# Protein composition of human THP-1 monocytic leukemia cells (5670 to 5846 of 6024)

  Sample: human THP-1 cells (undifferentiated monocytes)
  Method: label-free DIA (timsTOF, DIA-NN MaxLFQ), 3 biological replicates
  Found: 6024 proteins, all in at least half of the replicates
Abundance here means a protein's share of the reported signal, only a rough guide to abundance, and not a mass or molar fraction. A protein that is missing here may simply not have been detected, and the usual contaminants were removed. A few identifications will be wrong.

5670. C3orf38 Uncharacterized protein C3orf38 [Q5JPI3] | 5.3 ppm
5671. PRMT6 Protein arginine N-methyltransferase 6 [Q96LA8] | 5.3 ppm, detected in 2 of 3
5672. MTNAP1 Mitochondrial nucleoid-associated protein 1 [Q9BSJ5] | 5.3 ppm
5673. ATP5IF1 ATPase inhibitor, mitochondrial [Q9UII2] | 5.3 ppm, detected in 2 of 3
5674. TIMM10B Mitochondrial import inner membrane translocase subunit Tim10 B [Q9Y5J6] | 5.3 ppm
5675. PPM1L Protein phosphatase 1L [Q5SGD2] | 5.3 ppm, detected in 2 of 3
5676. PRORP Mitochondrial ribonuclease P catalytic subunit [O15091] | 5.3 ppm
5677. GTSE1 G2 and S phase-expressed protein 1 [Q9NYZ3] | 5.3 ppm, detected in 2 of 3
5678. GTF2H5 General transcription factor IIH subunit 5 [Q6ZYL4] | 5.3 ppm, detected in 2 of 3
5679. SH3BP5L SH3 domain-binding protein 5-like [Q7L8J4] | 5.2 ppm
5680. RIPK3 Receptor-interacting serine/threonine-protein kinase 3 [Q9Y572] | 5.2 ppm, detected in 2 of 3
5681. ZNF280C Zinc finger protein 280C [Q8ND82] | 5.2 ppm, detected in 2 of 3
5682. TCF12 Transcription factor 12 [Q99081] | 5.2 ppm
5683. EPHX2 Bifunctional epoxide hydrolase 2 [P34913] | 5.2 ppm, detected in 2 of 3
5684. NXF3 Nuclear RNA export factor 3 [Q9H4D5] | 5.2 ppm, detected in 2 of 3
5685. HEATR5A HEAT repeat-containing protein 5A [Q86XA9] | 5.2 ppm
5686. HMG20B SWI/SNF-related matrix-associated actin-dependent regulator of chromatin subfamily E member 1-related [Q9P0W2] | 5.2 ppm
5687. STARD7 StAR-related lipid transfer protein 7, mitochondrial [Q9NQZ5] | 5.2 ppm
5688. USP42 Ubiquitin carboxyl-terminal hydrolase 42 [Q9H9J4] | 5.2 ppm, detected in 2 of 3
5689. IFT74 Intraflagellar transport protein 74 homolog [Q96LB3] | 5.2 ppm
5690. SMAD5 Mothers against decapentaplegic homolog 5 [Q99717] | 5.2 ppm
5691. PHAF1 Phagosome assembly factor 1 [Q9BSU1] | 5.2 ppm
5692. SGK3 Serine/threonine-protein kinase Sgk3 [Q96BR1] | 5.1 ppm
5693. CHST12 Carbohydrate sulfotransferase 12 [Q9NRB3] | 5.1 ppm
5694. MTFR1L Mitochondrial fission regulator 1-like [Q9H019] | 5.1 ppm, detected in 2 of 3
5695. KLHDC3 Kelch domain-containing protein 3 [Q9BQ90] | 5.1 ppm
5696. TCTN3 Tectonic-3 [Q6NUS6] | 5.1 ppm
5697. IFRD2 Interferon-related developmental regulator 2 [Q12894] | 5.1 ppm
5698. RC3H1 Roquin-1 [Q5TC82] | 5.1 ppm
5699. SPECC1L Cytospin-A [Q69YQ0] | 5.1 ppm
5700. XAF1 XIAP-associated factor 1 [Q6GPH4] | 5.1 ppm
5701. SZT2 KICSTOR complex protein SZT2 [Q5T011] | 5.1 ppm
5702. SRXN1 Sulfiredoxin-1 [Q9BYN0] | 5.1 ppm, detected in 2 of 3
5703. BAP1 Ubiquitin carboxyl-terminal hydrolase BAP1 [Q92560] | 5.1 ppm, detected in 2 of 3
5704. TMEM87B Transmembrane protein 87B [Q96K49] | 5.1 ppm
5705. SPTY2D1 Protein SPT2 homolog [Q68D10] | 5 ppm, detected in 2 of 3
5706. SLC37A4 Glucose-6-phosphate exchanger SLC37A4 [O43826] | 5 ppm, detected in 2 of 3
5707. GALNT4 Polypeptide N-acetylgalactosaminyltransferase 4 [Q8N4A0] | 5 ppm, detected in 2 of 3
5708. PLEKHA2 Pleckstrin homology domain-containing family A member 2 [Q9HB19] | 5 ppm, detected in 2 of 3
5709. IGF2 Insulin-like growth factor 2 [P01344] | 5 ppm
5710. SPAG1 Sperm-associated antigen 1 [Q07617] | 5 ppm
5711. RNF220 E3 ubiquitin-protein ligase RNF220 [Q5VTB9] | 5 ppm, detected in 2 of 3
5712. CYB5R2 NADH-cytochrome b5 reductase 2 [Q6BCY4] | 5 ppm, detected in 2 of 3
5713. DUS2 tRNA-dihydrouridine(20) synthase [NAD(P)+]-like [Q9NX74] | 5 ppm
5714. ARSD Arylsulfatase D [P51689] | 5 ppm
5715. FAAP100 Fanconi anemia core complex-associated protein 100 [Q0VG06] | 5 ppm
5716. TRIM4 E3 ubiquitin-protein ligase TRIM4 [Q9C037] | 5 ppm
5717. MKRN1 E3 ubiquitin-protein ligase makorin-1 [Q9UHC7] | 5 ppm
5718. VWA5A von Willebrand factor A domain-containing protein 5A [O00534] | 5 ppm
5719. SLC9A6 Sodium/hydrogen exchanger 6 [Q92581] | 5 ppm
5720. NACC2 Nucleus accumbens-associated protein 2 [Q96BF6] | 5 ppm
5721. KLHL26 Kelch-like protein 26 [Q53HC5] | 4.9 ppm
5722. CHD9 Chromodomain-helicase-DNA-binding protein 9 [Q3L8U1] | 4.9 ppm
5723. GBP2 Guanylate-binding protein 2 [P32456] | 4.9 ppm
5724. P2RY8 S-geranylgeranyl-glutathione receptor P2RY8 [Q86VZ1] | 4.9 ppm, detected in 2 of 3
5725. PLPP6 Polyisoprenoid diphosphate/phosphate phosphohydrolase PLPP6 [Q8IY26] | 4.9 ppm, detected in 2 of 3
5726. AP4S1 AP-4 complex subunit sigma-1 [Q9Y587] | 4.9 ppm, detected in 2 of 3
5727. BTBD2 BTB/POZ domain-containing protein 2 [Q9BX70] | 4.9 ppm
5728. C15orf39 Uncharacterized protein C15orf39 [Q6ZRI6] | 4.9 ppm
5729. CD4 T-cell surface glycoprotein CD4 [P01730] | 4.9 ppm, detected in 2 of 3
5730. PARS2 Probable proline--tRNA ligase, mitochondrial [Q7L3T8] | 4.9 ppm, detected in 2 of 3
5731. UBE2F NEDD8-conjugating enzyme UBE2F [Q969M7] | 4.9 ppm, detected in 2 of 3
5732. ELF2 ETS-related transcription factor Elf-2 [Q15723] | 4.9 ppm
5733. ANKRD50 Ankyrin repeat domain-containing protein 50 [Q9ULJ7] | 4.9 ppm
5734. SLC30A6 Zinc transporter 6 [Q6NXT4] | 4.9 ppm, detected in 2 of 3
5735. TMEM161A Transmembrane protein 161A [Q9NX61] | 4.9 ppm
5736. PRKAB2 5'-AMP-activated protein kinase subunit beta-2 [O43741] | 4.8 ppm
5737. TIPIN TIMELESS-interacting protein [Q9BVW5] | 4.8 ppm
5738. TPRN Taperin [Q4KMQ1] | 4.8 ppm
5739. ABHD15 Protein ABHD15 [Q6UXT9] | 4.8 ppm, detected in 2 of 3
5740. NFRKB Nuclear factor related to kappa-B-binding protein [Q6P4R8] | 4.8 ppm, detected in 2 of 3
5741. SERINC3 Serine incorporator 3 [Q13530] | 4.8 ppm, detected in 2 of 3
5742. NOMO1 BOS complex subunit NOMO1 [Q15155] | 4.8 ppm
5743. TENT5A Terminal nucleotidyltransferase 5A [Q96IP4] | 4.8 ppm, detected in 2 of 3
5744. LDLRAP1 Low density lipoprotein receptor adapter protein 1 [Q5SW96] | 4.8 ppm
5745. TRIM26 Tripartite motif-containing protein 26 [Q12899] | 4.8 ppm, detected in 2 of 3
5746. AFF4 AF4/FMR2 family member 4 [Q9UHB7] | 4.7 ppm, detected in 2 of 3
5747. IL6R Interleukin-6 receptor subunit alpha [P08887] | 4.7 ppm, detected in 2 of 3
5748. VPS37B Vacuolar protein sorting-associated protein 37B [Q9H9H4] | 4.7 ppm
5749. C19orf47 Uncharacterized protein C19orf47 [Q8N9M1] | 4.7 ppm
5750. MALSU1 Mitochondrial assembly of ribosomal large subunit protein 1 [Q96EH3] | 4.7 ppm
5751. MAP3K1 Mitogen-activated protein kinase kinase kinase 1 [Q13233] | 4.7 ppm
5752. MGME1 Mitochondrial genome maintenance exonuclease 1 [Q9BQP7] | 4.7 ppm, detected in 2 of 3
5753. HAAO 3-hydroxyanthranilate 3,4-dioxygenase [P46952] | 4.7 ppm, detected in 2 of 3
5754. SAMD9L Sterile alpha motif domain-containing protein 9-like [Q8IVG5] | 4.7 ppm, detected in 2 of 3
5755. FAM169A Soluble lamin-associated protein of 75 kDa [Q9Y6X4] | 4.7 ppm
5756. HDAC10 Polyamine deacetylase HDAC10 [Q969S8] | 4.6 ppm, detected in 2 of 3
5757. DHX32 Putative pre-mRNA-splicing factor ATP-dependent RNA helicase DHX32 [Q7L7V1] | 4.6 ppm, detected in 2 of 3
5758. PHF20L1 PHD finger protein 20-like protein 1 [A8MW92] | 4.6 ppm, detected in 2 of 3
5759. CTTN Src substrate cortactin [Q14247] | 4.6 ppm, detected in 2 of 3
5760. KAT6A Histone acetyltransferase KAT6A [Q92794] | 4.6 ppm
5761. TFAP4 Transcription factor AP-4 [Q01664] | 4.6 ppm
5762. PLAGL2 Zinc finger protein PLAGL2 [Q9UPG8] | 4.6 ppm, detected in 2 of 3
5763. CEP41 Centrosomal protein of 41 kDa [Q9BYV8] | 4.6 ppm
5764. SPDL1 Protein Spindly [Q96EA4] | 4.6 ppm
5765. FOSL2 Fos-related antigen 2 [P15408] | 4.6 ppm
5766. FLCN Folliculin [Q8NFG4] | 4.6 ppm
5767. LPIN2 Phosphatidate phosphatase LPIN2 [Q92539] | 4.5 ppm
5768. RBM18 Probable RNA-binding protein 18 [Q96H35] | 4.5 ppm, detected in 2 of 3
5769. MRPL51 Large ribosomal subunit protein mL51 [Q4U2R6] | 4.5 ppm, detected in 2 of 3
5770. OAS3 2'-5'-oligoadenylate synthase 3 [Q9Y6K5] | 4.5 ppm, detected in 2 of 3
5771. CMIP C-Maf-inducing protein [Q8IY22] | 4.5 ppm
5772. SLC39A7 Zinc transporter SLC39A7 [Q92504] | 4.5 ppm, detected in 2 of 3
5773. NR2C2AP Nuclear receptor 2C2-associated protein [Q86WQ0] | 4.5 ppm
5774. WASHC2C WASH complex subunit 2C [Q9Y4E1] | 4.5 ppm
5775. MTG2 Mitochondrial ribosome-associated GTPase 2 [Q9H4K7] | 4.5 ppm
5776. RAD54L2 Helicase ARIP4 [Q9Y4B4] | 4.5 ppm
5777. TENT4B Terminal nucleotidyltransferase 4B [Q8NDF8] | 4.4 ppm
5778. ZYG11B Protein zyg-11 homolog B [Q9C0D3] | 4.4 ppm, detected in 2 of 3
5779. RPS6KA4 Ribosomal protein S6 kinase alpha-4 [O75676] | 4.4 ppm
5780. VPS13D Intermembrane lipid transfer protein VPS13D [Q5THJ4] | 4.4 ppm, detected in 2 of 3
5781. ABCB8 Mitochondrial potassium channel ATP-binding subunit [Q9NUT2] | 4.4 ppm, detected in 2 of 3
5782. SLC20A2 Sodium-dependent phosphate transporter 2 [Q08357] | 4.4 ppm
5783. TBX18 T-box transcription factor TBX18 [O95935] | 4.4 ppm, detected in 2 of 3
5784. PLEKHG2 Pleckstrin homology domain-containing family G member 2 [Q9H7P9] | 4.4 ppm
5785. ICAM1 Intercellular adhesion molecule 1 [P05362] | 4.4 ppm
5786. MIB1 E3 ubiquitin-protein ligase MIB1 [Q86YT6] | 4.4 ppm
5787. PFKFB3 6-phosphofructo-2-kinase/fructose-2,6-bisphosphatase 3 [Q16875] | 4.4 ppm, detected in 2 of 3
5788. ENDOD1 Endonuclease domain-containing 1 protein [O94919] | 4.4 ppm
5789. RETREG3 Reticulophagy regulator 3 [Q86VR2] | 4.4 ppm
5790. PCGF1 Polycomb group RING finger protein 1 [Q9BSM1] | 4.3 ppm, detected in 2 of 3
5791. FYB1 FYN-binding protein 1 [O15117] | 4.3 ppm
5792. C1orf198 Uncharacterized protein C1orf198 [Q9H425] | 4.3 ppm
5793. ABHD3 Phospholipase ABHD3 [Q8WU67] | 4.3 ppm, detected in 2 of 3
5794. TSPYL1 Testis-specific Y-encoded-like protein 1 [Q9H0U9] | 4.3 ppm
5795. CERS6 Ceramide synthase 6 [Q6ZMG9] | 4.3 ppm, detected in 2 of 3
5796. CCNL2 Cyclin-L2 [Q96S94] | 4.3 ppm, detected in 2 of 3
5797. CEP350 Centrosome-associated protein 350 [Q5VT06] | 4.3 ppm
5798. RIC1 Guanine nucleotide exchange factor subunit RIC1 [Q4ADV7] | 4.3 ppm
5799. SASS6 Spindle assembly abnormal protein 6 homolog [Q6UVJ0] | 4.2 ppm
5800. ANKRD54 Ankyrin repeat domain-containing protein 54 [Q6NXT1] | 4.2 ppm, detected in 2 of 3
5801. PASK PAS domain-containing serine/threonine-protein kinase [Q96RG2] | 4.2 ppm, detected in 2 of 3
5802. FN1 Fibronectin [P02751] | 4.2 ppm, detected in 2 of 3
5803. BORCS8 BLOC-1-related complex subunit 8 [Q96FH0] | 4.2 ppm, detected in 2 of 3
5804. OAS1 2'-5'-oligoadenylate synthase 1 [P00973] | 4.2 ppm, detected in 2 of 3
5805. POSTN Periostin [Q15063] | 4.2 ppm
5806. CCNL1 Cyclin-L1 [Q9UK58] | 4.2 ppm, detected in 2 of 3
5807. SPATS2 Spermatogenesis-associated serine-rich protein 2 [Q86XZ4] | 4.2 ppm
5808. SLC35F6 Solute carrier family 35 member F6 [Q8N357] | 4.2 ppm, detected in 2 of 3
5809. SPECC1 Cytospin-B [Q5M775] | 4.2 ppm
5810. ING5 Inhibitor of growth protein 5 [Q8WYH8] | 4.1 ppm
5811. ZNF691 Zinc finger protein 691 [Q5VV52] | 4.1 ppm
5812. TMEM62 Transmembrane protein 62 [Q0P6H9] | 4.1 ppm, detected in 2 of 3
5813. BCL2L1 Bcl-2-like protein 1 [Q07817] | 4.1 ppm, detected in 2 of 3
5814. ARID4A AT-rich interactive domain-containing protein 4A [P29374] | 4.1 ppm
5815. DUSP11 RNA/RNP complex-1-interacting phosphatase [O75319] | 4.1 ppm, detected in 2 of 3
5816. SLC26A6 Solute carrier family 26 member 6 [Q9BXS9] | 4.1 ppm, detected in 2 of 3
5817. PUSL1 tRNA pseudouridine synthase-like 1 [Q8N0Z8] | 4.1 ppm, detected in 2 of 3
5818. GLCE D-glucuronyl C5-epimerase [O94923] | 4.1 ppm, detected in 2 of 3
5819. MAPK7 Mitogen-activated protein kinase 7 [Q13164] | 4.1 ppm
5820. GIMAP5 GTPase IMAP family member 5 [Q96F15] | 4 ppm
5821. ZBTB7B Zinc finger and BTB domain-containing protein 7B [O15156] | 4 ppm, detected in 2 of 3
5822. MACO1 Macoilin [Q8N5G2] | 4 ppm, detected in 2 of 3
5823. ARK2N Protein ARK2N [Q96B23] | 4 ppm
5824. SLC38A9 Neutral amino acid transporter 9 [Q8NBW4] | 4 ppm, detected in 2 of 3
5825. KRIT1 Krev interaction trapped protein 1 [O00522] | 4 ppm
5826. TUT1 Speckle targeted PIP5K1A-regulated poly(A) polymerase [Q9H6E5] | 4 ppm
5827. NPRL3 GATOR1 complex protein NPRL3 [Q12980] | 3.9 ppm, detected in 2 of 3
5828. KCTD5 BTB/POZ domain-containing protein KCTD5 [Q9NXV2] | 3.9 ppm
5829. BRK1 Protein BRICK1 [Q8WUW1] | 3.9 ppm, detected in 2 of 3
5830. CCDC71L Coiled-coil domain-containing protein 71L [Q8N9Z2] | 3.9 ppm, detected in 2 of 3
5831. DNLZ DNL-type zinc finger protein [Q5SXM8] | 3.9 ppm, detected in 2 of 3
5832. KMT2B Histone-lysine N-methyltransferase 2B [Q9UMN6] | 3.9 ppm
5833. MTMR2 Phosphatidylinositol-3,5-bisphosphate 3-phosphatase MTMR2 [Q13614] | 3.9 ppm, detected in 2 of 3
5834. ARHGAP31 Rho GTPase-activating protein 31 [Q2M1Z3] | 3.9 ppm, detected in 2 of 3
5835. ADCY9 Adenylate cyclase type 9 [O60503] | 3.9 ppm, detected in 2 of 3
5836. THBS4 Thrombospondin-4 [P35443] | 3.9 ppm, detected in 2 of 3
5837. NDUFV3 NADH dehydrogenase [ubiquinone] flavoprotein 3, mitochondrial [P56181] | 3.9 ppm, detected in 2 of 3
5838. MRPS18C Small ribosomal subunit protein bS18m [Q9Y3D5] | 3.9 ppm, detected in 2 of 3
5839. PAG1 Phosphoprotein associated with glycosphingolipid-enriched microdomains 1 [Q9NWQ8] | 3.9 ppm
5840. PLTP Phospholipid transfer protein [P55058] | 3.8 ppm, detected in 2 of 3
5841. ADGRE2 Adhesion G protein-coupled receptor E2 [Q9UHX3] | 3.8 ppm
5842. LDB1 LIM domain-binding protein 1 [Q86U70] | 3.8 ppm, detected in 2 of 3
5843. MR1 Major histocompatibility complex class I-related protein 1 [Q95460] | 3.8 ppm, detected in 2 of 3
5844. ZFYVE26 Zinc finger FYVE domain-containing protein 26 [Q68DK2] | 3.8 ppm, detected in 2 of 3
5845. ZDHHC6 Palmitoyltransferase ZDHHC6 [Q9H6R6] | 3.8 ppm, detected in 2 of 3
5846. GBP5 Guanylate-binding protein 5 [Q96PP8] | 3.8 ppm, detected in 2 of 3